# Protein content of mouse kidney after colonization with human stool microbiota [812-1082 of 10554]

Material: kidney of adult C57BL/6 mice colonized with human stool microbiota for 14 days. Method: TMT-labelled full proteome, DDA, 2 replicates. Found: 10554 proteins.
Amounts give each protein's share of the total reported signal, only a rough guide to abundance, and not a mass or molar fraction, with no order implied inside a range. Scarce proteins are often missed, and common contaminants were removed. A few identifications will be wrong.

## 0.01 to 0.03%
Abhd11 (sn-1-specific diacylglycerol lipase ABHD11); Acaa1a (3-ketoacyl-CoA thiolase A, peroxisomal); Acin1 (Apoptotic chromatin condensation inducer in the nucleus); Acsf2 (Medium-chain acyl-CoA ligase ACSF2, mitochondrial); Acsm5 (Acyl-coenzyme A synthetase ACSM5, mitochondrial); Acss2 (Acetyl-coenzyme A synthetase, cytoplasmic); Add1 (Alpha-adducin); Agl (Glycogen debranching enzyme); Ahcyl2 (Putative adenosylhomocysteinase 3); Amt (Aminomethyltransferase, mitochondrial); Ankfy1 (Rabankyrin-5); Anxa11 (Annexin A11); Anxa4 (Annexin A4); Ap1b1 (AP-1 complex subunit beta-1); Ap1m1 (AP-1 complex subunit mu-1); Ap2a1 (AP-2 complex subunit alpha-1); Ap3b1 (AP-3 complex subunit beta-1); Apoa2 (Apolipoprotein A-II); Apob (Apolipoprotein B-100); Arf3 (ADP-ribosylation factor 3); Arpc1a (Actin-related protein 2/3 complex subunit 1A); Arpc4 (Actin-related protein 2/3 complex subunit 4); Arsb (Arylsulfatase B); Aspdh (Aspartate dehydrogenase domain-containing protein); Atp2b1 (Plasma membrane calcium-transporting ATPase 1); Atp5mf (ATP synthase F(0) complex subunit f, mitochondrial); Atp5pf (ATP synthase peripheral stalk subunit F6, mitochondrial); Atp6v0a1 (V-type proton ATPase 116 kDa subunit a 1); Atp6v0d1 (V-type proton ATPase subunit d 1); Birc6 (Dual E2 ubiquitin-conjugating enzyme/E3 ubiquitin-protein ligase BIRC6).
Blmh (Bleomycin hydrolase); Blvra (Biliverdin reductase A); C4b (Complement C4-B); Cab39 (Calcium-binding protein 39); Capn2 (Calpain-2 catalytic subunit); Capzb (F-actin-capping protein subunit beta); Cavin2 (Caveolae-associated protein 2); Cbr4 (3-oxoacyl-[acyl-carrier-protein] reductase); Cbs (Cystathionine beta-synthase); Ccar1 (Cell division cycle and apoptosis regulator protein 1); Cd36 (Platelet glycoprotein 4); Cdc42 (Cell division control protein 42 homolog); Cdc42bpb (Serine/threonine-protein kinase MRCK beta); Ces1c (Carboxylesterase 1C); Cfh (Complement factor H); Chd4 (Chromodomain-helicase-DNA-binding protein 4); Ckmt1 (Creatine kinase U-type, mitochondrial); Clic1 (Chloride intracellular channel protein 1); Clint1 (Clathrin interactor 1); Cltb (Clathrin light chain B); Clu (Clusterin); Col14a1 (Collagen alpha-1(XIV) chain); Col1a2 (Collagen alpha-2(I) chain); Comt (Catechol O-methyltransferase); Coq9 (Ubiquinone biosynthesis protein COQ9, mitochondrial); Coro1b (Coronin-1B); Coro1c (Coronin-1C); Cox7c (Cytochrome c oxidase subunit 7C, mitochondrial); Crocc (Rootletin); Csde1 (Cold shock domain-containing protein E1).
Cstb (Cystatin-B); Cul3 (Cullin-3); Cyb5b (Cytochrome b5 type B); Cyp2a5 (Cytochrome P450 2A5); Cyp4a12a (Cytochrome P450 4A12A); Cyp51a1 (Lanosterol 14-alpha demethylase); Cyp7b1 (Cytochrome P450 7B1); Dcn (Decorin); Ddx21 (Nucleolar RNA helicase 2); Dhfr (Dihydrofolate reductase); Dhrs1 (Dehydrogenase/reductase SDR family member 1); Dnaja2 (DnaJ homolog subfamily A member 2); Dpep1 (Dipeptidase 1); Dpp3 (Dipeptidyl peptidase 3); Dpp4 (Dipeptidyl peptidase 4); Dpyd (Dihydropyrimidine dehydrogenase [NADP(+)]); Dsp (Desmoplakin); Dstn (Destrin); Dync1li1 (Cytoplasmic dynein 1 light intermediate chain 1); Dynll2 (Dynein light chain 2, cytoplasmic); Ecsit (Evolutionarily conserved signaling intermediate in Toll pathway, mitochondrial); Eef1b (Elongation factor 1-beta); Eef1d (Elongation factor 1-delta); Ehd3 (EH domain-containing protein 3); Ehd4 (EH domain-containing protein 4); Eif2s1 (Eukaryotic translation initiation factor 2 subunit 1); Eif2s2 (Eukaryotic translation initiation factor 2 subunit 2); Eif3g (Eukaryotic translation initiation factor 3 subunit G); Eif3l (Eukaryotic translation initiation factor 3 subunit L); Eif4a2 (Eukaryotic initiation factor 4A-II).
Eif4g2 (Eukaryotic translation initiation factor 4 gamma 2); Eif5b (Eukaryotic translation initiation factor 5B); Entpd5 (Ectonucleoside triphosphate diphosphohydrolase 5); Ephx1 (Epoxide hydrolase 1); Eps8l2 (Epidermal growth factor receptor kinase substrate 8-like protein 2); Erp44 (Endoplasmic reticulum resident protein 44); Fahd1 (Oxaloacetate tautomerase FAHD1, mitochondrial); FAM120A (Constitutive coactivator of PPAR-gamma-like protein 1); Farsb (Phenylalanine--tRNA ligase beta subunit); Fhl1 (Four and a half LIM domains protein 1); Fkbp5 (Peptidyl-prolyl cis-trans isomerase FKBP5); Fmo2 (Dimethylaniline monooxygenase [N-oxide-forming] 2); G6pdx (Glucose-6-phosphate 1-dehydrogenase X); Galns (N-acetylgalactosamine-6-sulfatase); Gars1 (Glycine--tRNA ligase); Gart (Trifunctional purine biosynthetic protein adenosine-3); Gas2 (Growth arrest-specific protein 2); Gc (Vitamin D-binding protein); Gdi1 (Rab GDP dissociation inhibitor alpha); Gipc2 (PDZ domain-containing protein GIPC2); Glod4 (Glyoxalase domain-containing protein 4); Glul (Glutamine synthetase); Glyctk (Glycerate kinase); Gm2a (Ganglioside GM2 activator); Gnb1 (Guanine nucleotide-binding protein G(I)/G(S)/G(T) subunit beta-1); Gnb2 (Guanine nucleotide-binding protein G(I)/G(S)/G(T) subunit beta-2); Gpd1l (Glycerol-3-phosphate dehydrogenase 1-like protein); Gspt1 (Eukaryotic peptide chain release factor GTP-binding subunit ERF3A); Gsta4 (Glutathione S-transferase A4); Gstm5 (Glutathione S-transferase Mu 5).
H6pd (GDH/6PGL endoplasmic bifunctional protein); Hdgf (Hepatoma-derived growth factor); Hdhd2 (Haloacid dehalogenase-like hydrolase domain-containing protein 2); Hnrnpab (Heterogeneous nuclear ribonucleoprotein A/B); Hsd11b1 (11-beta-hydroxysteroid dehydrogenase 1); Hsd11b2 (11-beta-hydroxysteroid dehydrogenase type 2); Hsd17b10 (3-hydroxyacyl-CoA dehydrogenase type-2); Hsd17b12 (Very-long-chain 3-oxoacyl-CoA reductase); Hspa1b (Heat shock 70 kDa protein 1B); Htt (Huntingtin); Ide (Insulin-degrading enzyme); Impa1 (Inositol monophosphatase 1); Itga6 (Integrin alpha-6); Itgb1 (Integrin beta-1); Itih2 (Inter-alpha-trypsin inhibitor heavy chain H2); Itih4 (Inter alpha-trypsin inhibitor, heavy chain 4); Kars1 (Lysine--tRNA ligase); Kif13b (Kinesin family member 13B); Klc4 (Kinesin light chain 4); Kng1 (Kininogen-1); Krt7 (Keratin, type II cytoskeletal 7); Kyat1 (Kynurenine--oxoglutarate transaminase 1); Kyat3 (Kynurenine--oxoglutarate transaminase 3); L2hgdh (L-2-hydroxyglutarate dehydrogenase, mitochondrial); Lars1 (Leucine--tRNA ligase, cytoplasmic); Lmnb2 (Lamin-B2); Lrp1 (Prolow-density lipoprotein receptor-related protein 1); Map2k1 (Dual specificity mitogen-activated protein kinase kinase 1); Map7 (Ensconsin); Mapk1 (Mitogen-activated protein kinase 1).
Mars1 (Methionine--tRNA ligase, cytoplasmic); Mcur1 (Mitochondrial calcium uniporter regulator 1); Mia2 (Melanoma inhibitory activity protein 2); Mme (Neprilysin); Mpp1 (55 kDa erythrocyte membrane protein); Mpv17l (Mpv17-like protein); Mrpl3 (Large ribosomal subunit protein uL3m); Mtnd5 (NADH-ubiquinone oxidoreductase chain 5); Myo1d (Unconventional myosin-Id); Nars1 (Asparagine--tRNA ligase, cytoplasmic); Nat8 (N-acetyltransferase 8); Nat8f7 (N-acetyltransferase family 8 member 7); Nbea (Neurobeachin); Nceh1 (Neutral cholesterol ester hydrolase 1); Ndufa3 (NADH dehydrogenase [ubiquinone] 1 alpha subcomplex subunit 3); Ndufb8 (NADH dehydrogenase [ubiquinone] 1 beta subcomplex subunit 8, mitochondrial); Ndufs7 (NADH dehydrogenase [ubiquinone] iron-sulfur protein 7, mitochondrial); Nid2 (Nidogen-2); Nit1 (Deaminated glutathione amidase); Nudc (Nuclear migration protein nudC); Nudt12 (NAD-capped RNA hydrolase NUDT12); Ola1 (Obg-like ATPase 1); Osbpl8 (Oxysterol-binding protein-related protein 8); Pafah1b1 (Platelet-activating factor acetylhydrolase IB subunit beta); Paics (Bifunctional phosphoribosylaminoimidazole carboxylase/phosphoribosylaminoimidazole succinocarboxamide synthetase); Pakap (PALM2-AKAP2 fusion protein); Papss2 (Bifunctional 3'-phosphoadenosine 5'-phosphosulfate synthase 2); Pclo (Protein piccolo); Pdhx (Pyruvate dehydrogenase protein X component, mitochondrial); Pdia6 (Protein disulfide-isomerase A6).
Pds5b (Sister chromatid cohesion protein PDS5 homolog B); Pfkp (ATP-dependent 6-phosphofructokinase, platelet type); Pgm3 (Phosphoacetylglucosamine mutase); Pgrmc1 (Membrane-associated progesterone receptor component 1); Pls1 (Plastin-1); Pm20d1 (N-fatty-acyl-amino acid synthase/hydrolase PM20D1); Pmpca (Mitochondrial-processing peptidase subunit alpha); Ppp1r12a (Protein phosphatase 1 regulatory subunit 12A); Prep (Prolyl endopeptidase); Prkar2a (cAMP-dependent protein kinase type II-alpha regulatory subunit); Prpf19 (Pre-mRNA-processing factor 19); Prpf8 (Pre-mRNA-processing-splicing factor 8); Psma3 (Proteasome subunit alpha type-3); Psma7 (Proteasome subunit alpha type-7); Psmc6 (26S proteasome regulatory subunit 10B); Psmd11 (26S proteasome non-ATPase regulatory subunit 11); Psmd13 (26S proteasome non-ATPase regulatory subunit 13); Psmd6 (26S proteasome non-ATPase regulatory subunit 6); Ptbp1 (Polypyrimidine tract-binding protein 1); Ptgr2 (Prostaglandin reductase 2); Ptgr3 (Prostaglandin reductase-3); Ptma (Prothymosin alpha); Pycr3 (Pyrroline-5-carboxylate reductase 3); Pygb (Glycogen phosphorylase, brain form); Rab14 (Ras-related protein Rab-14); Rab5a (Ras-related protein Rab-5A); Rai14 (Ankycorbin); Rars1 (Arginine--tRNA ligase, cytoplasmic); Rnh1 (Ribonuclease inhibitor); Rock1 (Rho-associated protein kinase 1).
Rock2 (Rho-associated protein kinase 2); Rpl10 (Large ribosomal subunit protein uL16); Rpl27 (Large ribosomal subunit protein eL27); Rpl30 (Large ribosomal subunit protein eL30); Rpl31 (Large ribosomal subunit protein eL31); Rpl35 (Large ribosomal subunit protein uL29); Rpl36a (Large ribosomal subunit protein eL42); Rpl37 (Large ribosomal subunit protein eL37); Rpl9 (Large ribosomal subunit protein uL6); Rplp2 (Large ribosomal subunit protein P2); Rpn2 (Dolichyl-diphosphooligosaccharide--protein glycosyltransferase subunit 2); Rps23 (Small ribosomal subunit protein uS12); Rps8 (Small ribosomal subunit protein eS8); Rtn1 (Reticulon-1); S100a6 (Protein S100-A6); Sars1 (Serine--tRNA ligase, cytoplasmic); Scly (Selenocysteine lyase); Scrn2 (Secernin-2); Sec24c (Sec24-related gene family, member C (S. cerevisiae)); Sec62 (Translocation protein SEC62); Septin7 (Septin-7); Serpinh1 (Serpin H1); Sf3b2 (Splicing factor 3B subunit 2); Slc22a8 (Organic anion transporter 3); Slc47a1 (Multidrug and toxin extrusion protein 1); Slc5a8 (Sodium-coupled monocarboxylate transporter 1); Slc6a19 (Sodium-dependent neutral amino acid transporter B(0)AT1); Smarcc2 (SWI/SNF complex subunit SMARCC2); Smc3 (Structural maintenance of chromosomes protein 3); Snx2 (Sorting nexin-2).
Snx6 (Sorting nexin-6); Srcin1 (SRC kinase signaling inhibitor 1); Sri (Sorcin); Srp68 (Signal recognition particle subunit SRP68); Srrt (Serrate RNA effector molecule homolog); Stmn1 (Stathmin); Suox (Sulfite oxidase, mitochondrial); Syncrip (Heterogeneous nuclear ribonucleoprotein Q); Tagln (Transgelin); Tfam (Transcription factor A, mitochondrial); Timm44 (Mitochondrial import inner membrane translocase subunit TIM44); Timm50 (Mitochondrial import inner membrane translocase subunit TIM50); Tinag (Tubulo-interstitial nephritis antigen); Tnks1bp1 (182 kDa tankyrase-1-binding protein); Top1 (DNA topoisomerase 1); Trip11 (Thyroid hormone receptor interactor 11); Ttr (Transthyretin); Tuba4a (Tubulin alpha-4A chain); Txn2 (Thioredoxin, mitochondrial); Uap1l1 (UDP-N-acetylhexosamine pyrophosphorylase-like protein 1); Ugdh (UDP-glucose 6-dehydrogenase); Uggt1 (UDP-glucose:glycoprotein glucosyltransferase 1); Ugt3a1 (UDP-glucuronosyltransferase 3A1); Uqcrh (Cytochrome b-c1 complex subunit 6, mitochondrial); Usp14 (Ubiquitin carboxyl-terminal hydrolase 14); Vapb (Vesicle-associated membrane protein-associated protein B); Vars1 (Valine--tRNA ligase); Vps13d (Vacuolar protein sorting 13D); Wdfy3 (WD repeat and FYVE domain-containing protein 3); Yars1 (Tyrosine--tRNA ligase, cytoplasmic).
Zmpste24 (CAAX prenyl protease 1 homolog).